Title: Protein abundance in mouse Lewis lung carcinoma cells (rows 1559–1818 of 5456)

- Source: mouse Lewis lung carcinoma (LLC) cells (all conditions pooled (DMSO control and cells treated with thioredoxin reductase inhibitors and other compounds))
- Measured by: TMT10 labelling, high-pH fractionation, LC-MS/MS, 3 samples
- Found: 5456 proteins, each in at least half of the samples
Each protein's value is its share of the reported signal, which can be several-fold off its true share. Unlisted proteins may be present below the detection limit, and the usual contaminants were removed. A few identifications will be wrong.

rank	gene	name	abundance (%)
1559	Rps28	Small ribosomal subunit protein eS28	0.018
1560	Cdc16	Cell division cycle protein 16 homolog	0.018
1561	Asl	Argininosuccinate lyase	0.018
1562	Srgap2	SLIT-ROBO Rho GTPase-activating protein 2	0.018
1563	Prkaa1	5'-AMP-activated protein kinase catalytic subunit alpha-1	0.018
1564	Itgav	Integrin alpha-V	0.018
1565	Ppp2r1b	Serine/threonine-protein phosphatase 2A 65 kDa regulatory subunit A beta isoform	0.018
1566	Ndufs4	NADH dehydrogenase [ubiquinone] iron-sulfur protein 4, mitochondrial	0.018
1567	Hdgfl2	Hepatoma-derived growth factor-related protein 2	0.018
1568	Usp10	Ubiquitin carboxyl-terminal hydrolase 10	0.018
1569	Pwp2	Periodic tryptophan protein 2 homolog	0.018
1570	Snrnp40	U5 small nuclear ribonucleoprotein 40 kDa protein	0.018
1571	Ctr9	RNA polymerase-associated protein CTR9 homolog	0.018
1572	Dnajc10	DnaJ homolog subfamily C member 10	0.018
1573	Ist1	IST1 homolog	0.018
1574	Dut	Deoxyuridine 5'-triphosphate nucleotidohydrolase	0.018
1575	Cav1	Caveolin-1	0.018
1576	Gmds	GDP-mannose 4,6 dehydratase	0.018
1577	Kif2c	Kinesin-like protein KIF2C	0.018
1578	Efhd2	EF-hand domain-containing protein D2	0.018
1579	Csk	Tyrosine-protein kinase CSK	0.018
1580	Rac1/Rac2	Ras-related C3 botulinum toxin substrate 1	0.018
1581	Cwc22	Pre-mRNA-splicing factor CWC22 homolog	0.018
1582	Emb	Embigin	0.018
1583	Akr1b10	aldose reductase	0.018
1584	Rdh11	Retinol dehydrogenase 11	0.018
1585	Akr1b8	Aldose reductase-related protein 2	0.018
1586	Plekha2	Pleckstrin homology domain-containing family A member 2	0.018
1587	Rfc3	Replication factor C subunit 3	0.018
1588	Eno3	Beta-enolase	0.018
1589	Pnkp	Bifunctional polynucleotide phosphatase/kinase	0.018
1590	Rcl1	RNA 3'-terminal phosphate cyclase-like protein	0.018
1591	Phip	PH-interacting protein	0.018
1592	Lsm2	U6 snRNA-associated Sm-like protein LSm2	0.018
1593	Bop1	Ribosome biogenesis protein BOP1	0.018
1594	Zmpste24	CAAX prenyl protease 1 homolog	0.018
1595	Tmx1	Thioredoxin-related transmembrane protein 1	0.018
1596	Alcam	CD166 antigen	0.018
1597	Sfxn3	Sideroflexin-3	0.018
1598	Exoc4	Exocyst complex component 4	0.018
1599	Map4k4	non-specific serine/threonine protein kinase	0.018
1600	Pcnp	PEST proteolytic signal-containing nuclear protein	0.018
1601	Mrpl19	Large ribosomal subunit protein bL19m	0.018
1602	Gatad2b	Transcriptional repressor p66-beta	0.018
1603	Cmas	N-acylneuraminate cytidylyltransferase	0.018
1604	Rab31	Ras-related protein Rab-31	0.017
1605	Rfc4	Replication factor C subunit 4	0.017
1606	Dctn4	Dynactin subunit 4	0.017
1607	Prkar2b	cAMP-dependent protein kinase type II-beta regulatory subunit	0.017
1608	Tia1	Cytotoxic granule associated RNA binding protein TIA1	0.017
1609	Scrib	Protein scribble homolog	0.017
1610	Psmb2	Proteasome subunit beta type-2	0.017
1611	Ciapin1	Anamorsin	0.017
1612	Twf2	Twinfilin-2	0.017
1613	Ddx20	Probable ATP-dependent RNA helicase DDX20	0.017
1614	Cd47	Leukocyte surface antigen CD47	0.017
1615	Nufip2	FMR1-interacting protein NUFIP2	0.017
1616	Chchd3	MICOS complex subunit Mic19	0.017
1617	Tor1aip1	Torsin-1A-interacting protein 1	0.017
1618	Rab8a	Ras-related protein Rab-8A	0.017
1619	Smarce1	SWI/SNF-related matrix-associated actin-dependent regulator of chromatin subfamily E member 1	0.017
1620	Sec13	Protein SEC13 homolog	0.017
1621	Svil	Supervillin	0.017
1622	Sod2	Superoxide dismutase [Mn], mitochondrial	0.017
1623	Gemin4	Gem (Nuclear organelle) associated protein 4	0.017
1624	Mbnl1	Muscleblind like splicing regulator 1	0.017
1625	Gatad2a	Transcriptional repressor p66 alpha	0.017
1626	Alg2	Alpha-1,3/1,6-mannosyltransferase ALG2	0.017
1627	Thoc1	THO complex subunit 1	0.017
1628	Preb	Guanine nucleotide-exchange factor SEC12	0.017
1629	Nherf1	Na(+)/H(+) exchange regulatory cofactor NHE-RF1	0.017
1630	Crk	Adapter molecule crk	0.017
1631	Tmx3	Protein disulfide-isomerase TMX3	0.017
1632	Tsfm	Elongation factor Ts, mitochondrial	0.017
1633	Raph1	Ras association (RalGDS/AF-6) and pleckstrin homology domains 1	0.017
1634	Ddx41	Probable ATP-dependent RNA helicase DDX41	0.017
1635	Agl	Glycogen debranching enzyme	0.017
1636	Saal1	Protein SAAL1	0.017
1637	Rbfox2/Rbfox1	RNA binding protein fox-1 homolog 2	0.017
1638	Cbr1	Carbonyl reductase [NADPH] 1	0.017
1639	Mpp1	55 kDa erythrocyte membrane protein	0.017
1640	Nfkb1	Nuclear factor NF-kappa-B p105 subunit	0.017
1641	Erh	Enhancer of rudimentary homolog	0.017
1642	Otub1	Ubiquitin thioesterase OTUB1	0.017
1643	Pmm2	Phosphomannomutase 2	0.017
1644	Decr1	2,4-dienoyl-CoA reductase [(3E)-enoyl-CoA-producing], mitochondrial	0.017
1645	Zw10	Centromere/kinetochore protein zw10 homolog	0.017
1646	Wdr33	pre-mRNA 3' end processing protein WDR33	0.017
1647	Raver1	Ribonucleoprotein PTB-binding 1	0.017
1648	Rras2	Ras-related protein R-Ras2	0.017
1649	Aip	AH receptor-interacting protein	0.017
1650	Dhx38	Pre-mRNA-splicing factor ATP-dependent RNA helicase PRP16	0.017
1651	Fkbp8	Peptidyl-prolyl cis-trans isomerase FKBP8	0.017
1652	Virma	Protein virilizer homolog	0.017
1653	Itga3	Integrin alpha-3	0.017
1654	Dnajc3	DnaJ homolog subfamily C member 3	0.017
1655	Eif1a	Eukaryotic translation initiation factor 1A	0.017
1656	Rab3gap1	Rab3 GTPase-activating protein catalytic subunit	0.017
1657	Usp4	Ubiquitin carboxyl-terminal hydrolase 4	0.017
1658	H2ax	Histone H2AX	0.017
1659	Arpc5	Actin-related protein 2/3 complex subunit 5	0.017
1660	Gnl2	Nucleolar GTP-binding protein 2	0.017
1661	Pcca	Propionyl-CoA carboxylase alpha chain, mitochondrial	0.017
1662	Mesd	LRP chaperone MESD	0.017
1663	Ndufaf7	Protein arginine methyltransferase NDUFAF7, mitochondrial	0.017
1664	Hm13	Signal peptide peptidase	0.017
1665	Ogfr	Opioid growth factor receptor	0.017
1666	Tp53bp1	TP53-binding protein 1	0.017
1667	Prim1	DNA primase small subunit	0.017
1668	Gm20425		0.017
1669	Ubap2	Ubiquitin-associated protein 2	0.017
1670	Mrpl39	Large ribosomal subunit protein mL39	0.017
1671	Psmb6	Proteasome subunit beta type-6	0.017
1672	Eml1	Echinoderm microtubule-associated protein-like 1	0.017
1673	Ccdc124	Coiled-coil domain-containing protein 124	0.017
1674	Ddx52	Probable ATP-dependent RNA helicase DDX52	0.017
1675	Eed	Polycomb protein EED	0.017
1676	Kcnab2	Voltage-gated potassium channel subunit beta-2	0.017
1677	Nek7	Serine/threonine-protein kinase Nek7	0.017
1678	Ndufa9	NADH dehydrogenase [ubiquinone] 1 alpha subcomplex subunit 9, mitochondrial	0.017
1679	Vps29	Vacuolar protein sorting-associated protein 29	0.017
1680	Osbp	Oxysterol-binding protein 1	0.017
1681	Spg7	Mitochondrial inner membrane m-AAA protease component paraplegin	0.017
1682	Arglu1	Arginine and glutamate-rich protein 1	0.017
1683	Wdr26	WD repeat-containing protein 26	0.017
1684	Pum2	Pumilio RNA-binding family member 2	0.017
1685	Rfc5	Replication factor C subunit 5	0.017
1686	Exosc8	Exosome complex component RRP43	0.017
1687	Elac2	Zinc phosphodiesterase ELAC protein 2	0.017
1688	Dnajb4	DnaJ homolog subfamily B member 4	0.017
1689	Mtch1	Mitochondrial carrier homolog 1	0.017
1690	Nup62	Nuclear pore glycoprotein p62	0.017
1691	Pigs	GPI-anchor transamidase component PIGS	0.017
1692	Trio	Triple functional domain protein	0.017
1693	Tkfc	Triokinase/FMN cyclase	0.017
1694	Exosc7	Exosome complex exonuclease RRP42	0.017
1695	Map2k4	Dual specificity mitogen-activated protein kinase kinase 4	0.017
1696	Rbms1	RNA binding motif, single stranded interacting protein 1	0.017
1697	Ddx10	Probable ATP-dependent RNA helicase DDX10	0.017
1698	Pdcl3	Phosducin-like protein 3	0.017
1699	Clpp	ATP-dependent Clp protease proteolytic subunit, mitochondrial	0.017
1700	Trmt10c	tRNA methyltransferase 10 homolog C	0.016
1701	Eif4e2	Eukaryotic translation initiation factor 4E type 2	0.016
1702	Pgp	Glycerol-3-phosphate phosphatase	0.016
1703	Ubfd1	Ubiquitin domain-containing protein UBFD1	0.016
1704	Agpat4	1-acyl-sn-glycerol-3-phosphate acyltransferase delta	0.016
1705	Emd	Emerin	0.016
1706	Prpsap2	Phosphoribosyl pyrophosphate synthase-associated protein 2	0.016
1707	S100a10	Protein S100-A10	0.016
1708	Ergic1	Endoplasmic reticulum-Golgi intermediate compartment protein 1	0.016
1709	RO60	RNA-binding protein Ro60	0.016
1710	Nck1	SH2/SH3 adapter protein Nck1	0.016
1711	Prodh	Proline dehydrogenase 1, mitochondrial	0.016
1712	Mtif2	Translation initiation factor IF-2, mitochondrial	0.016
1713	Tbl1x	F-box-like/WD repeat-containing protein TBL1X	0.016
1714	Ctps2	CTP synthase 2	0.016
1715	Actc1/Acta1/Acta2/…	Actin, alpha cardiac muscle 1	0.016
1716	Xrcc1	DNA repair protein XRCC1	0.016
1717	Golga5	Golgin subfamily A member 5	0.016
1718	Eloc	Elongin-C	0.016
1719	Ssbp1	Single-stranded DNA-binding protein, mitochondrial	0.016
1720	Bccip	BRCA2 and CDKN1A-interacting protein	0.016
1721	Ahnak2		0.016
1722	Pdxk	Pyridoxal kinase	0.016
1723	Crkl	Crk-like protein	0.016
1724	Rcn2	Reticulocalbin-2	0.016
1725	Stxbp3	Syntaxin-binding protein 3	0.016
1726	Btaf1	B-TFIID TATA-box binding protein associated factor 1	0.016
1727	Ckap2	Cytoskeleton-associated protein 2	0.016
1728	Tax1bp1	Tax1-binding protein 1 homolog	0.016
1729	Acaa1a/Acaa1b	3-ketoacyl-CoA thiolase A, peroxisomal	0.016
1730	Lpp	Lipoma-preferred partner homolog	0.016
1731	Rasa3	Ras GTPase-activating protein 3	0.016
1732	Eif2d	Eukaryotic translation initiation factor 2D	0.016
1733	Plrg1	Pleiotropic regulator 1	0.016
1734	Edf1	Endothelial differentiation-related factor 1	0.016
1735	Atp6v1h	V-type proton ATPase subunit H	0.016
1736	Drap1	Dr1-associated corepressor	0.016
1737	Dap3	Small ribosomal subunit protein mS29	0.016
1738	Pgrmc1	Membrane-associated progesterone receptor component 1	0.016
1739	Prim2	DNA primase large subunit	0.016
1740	Q91V76	Ester hydrolase C11orf54 homolog	0.016
1741	Rbm5	RNA-binding protein 5	0.016
1742	Seh1l	Nucleoporin SEH1	0.016
1743	Sumo2	Small ubiquitin-related modifier 2	0.016
1744	Dhx37	DEAH (Asp-Glu-Ala-His) box polypeptide 37	0.016
1745	Dusp9	Dual specificity protein phosphatase	0.016
1746	Prkag1	5'-AMP-activated protein kinase subunit gamma-1	0.016
1747	Pycr3	Pyrroline-5-carboxylate reductase 3	0.016
1748	Lamp1	Lysosome-associated membrane glycoprotein 1	0.016
1749	Rap2b	Ras-related protein Rap-2b	0.016
1750	Pfdn6	Prefoldin subunit 6	0.016
1751	Dhx36	ATP-dependent DNA/RNA helicase DHX36	0.016
1752	Maoa	Amine oxidase [flavin-containing] A	0.016
1753	Idi1	Isopentenyl-diphosphate Delta-isomerase 1	0.016
1754	Cyb5r1	NADH-cytochrome b5 reductase 1	0.016
1755	Psme2	Proteasome activator complex subunit 2	0.016
1756	Srsf5	Serine/arginine-rich splicing factor 5	0.016
1757	Ints1	Integrator complex subunit 1	0.016
1758	Sar1a	Small COPII coat GTPase SAR1A	0.016
1759	Acap2	Arf-GAP with coiled-coil, ANK repeat and PH domain-containing protein 2	0.016
1760	Mcmbp	Mini-chromosome maintenance complex-binding protein	0.016
1761	Gk	glycerol kinase	0.016
1762	Acy1	Aminoacylase-1	0.016
1763	Esyt1	Extended synaptotagmin-1	0.016
1764	Sipa1l3	Signal-induced proliferation-associated 1-like protein 3	0.016
1765	Tpx2	Targeting protein for Xklp2	0.016
1766	Tpd52	Tumor protein D52	0.016
1767	H6pd	GDH/6PGL endoplasmic bifunctional protein	0.016
1768	Psmb1	Proteasome subunit beta type-1	0.016
1769	Ppp1r10	Serine/threonine-protein phosphatase 1 regulatory subunit 10	0.016
1770	Ctsd	Cathepsin D	0.016
1771	Selenof	Selenoprotein F	0.016
1772	Trmt6	tRNA (adenine(58)-N(1))-methyltransferase non-catalytic subunit TRM6	0.016
1773	Rab35	Ras-related protein Rab-35	0.016
1774	Rbm27	RNA-binding protein 27	0.016
1775	G3bp2	Ras GTPase-activating protein-binding protein 2	0.016
1776	Strn3	Striatin-3	0.016
1777	Ppp6c	Serine/threonine-protein phosphatase 6 catalytic subunit	0.016
1778	Mre11	Double-strand break repair protein MRE11	0.016
1779	Cryz	Quinone oxidoreductase	0.016
1780	Ppm1b	Protein phosphatase 1B	0.016
1781	Frg1	Protein FRG1	0.016
1782	Utp25	U3 small nucleolar RNA-associated protein 25 homolog	0.016
1783	Kri1	Protein KRI1 homolog	0.016
1784	Rab21	Ras-related protein Rab-21	0.016
1785	Aqr	RNA helicase aquarius	0.016
1786	Vps13a	Intermembrane lipid transfer protein VPS13A	0.016
1787	Galnt2	Polypeptide N-acetylgalactosaminyltransferase 2	0.016
1788	Pdk3	[Pyruvate dehydrogenase (acetyl-transferring)] kinase isozyme 3, mitochondrial	0.016
1789	Arpc4	Actin-related protein 2/3 complex subunit 4	0.016
1790	Parvb	Beta-parvin	0.016
1791	Arfgap1	ADP-ribosylation factor GTPase-activating protein 1	0.016
1792	Ascc3	Activating signal cointegrator 1 complex subunit 3	0.016
1793	Rragc	Ras-related GTP-binding protein C	0.016
1794	Nt5c3b	7-methylguanosine phosphate-specific 5'-nucleotidase	0.015
1795	Rrm1	Ribonucleoside-diphosphate reductase large subunit	0.015
1796	Ube2l3	Ubiquitin-conjugating enzyme E2 L3	0.015
1797	Rbbp5	Retinoblastoma-binding protein 5	0.015
1798	Sdad1	Protein SDA1 homolog	0.015
1799	Slmap	Sarcolemmal membrane-associated protein	0.015
1800	Stat6	Signal transducer and transcription activator 6	0.015
1801	Selenbp1/Selenbp2	Methanethiol oxidase	0.015
1802	Nmral1	NmrA-like family domain-containing protein 1	0.015
1803	Rps15	Small ribosomal subunit protein uS19	0.015
1804	Mrps26	Small ribosomal subunit protein mS26	0.015
1805	Wdr70	WD repeat-containing protein 70	0.015
1806	Igf1r	Insulin-like growth factor 1 receptor	0.015
1807	Ifrd1	Interferon-related developmental regulator 1	0.015
1808	Acsf2	Medium-chain acyl-CoA ligase ACSF2, mitochondrial	0.015
1809	Ash2l	Set1/Ash2 histone methyltransferase complex subunit ASH2	0.015
1810	Tmtc3	Protein O-mannosyl-transferase TMTC3	0.015
1811	Stk39	STE20/SPS1-related proline-alanine-rich protein kinase	0.015
1812	Nob1	RNA-binding protein NOB1	0.015
1813	Lzic	Protein LZIC	0.015
1814	Acyp1	Acylphosphatase-1	0.015
1815	Anp32e	Acidic leucine-rich nuclear phosphoprotein 32 family member E	0.015
1816	Naxe	NAD(P)H-hydrate epimerase	0.015
1817	Slc1a5	Neutral amino acid transporter B(0)	0.015
1818	Mrpl3	Large ribosomal subunit protein uL3m	0.015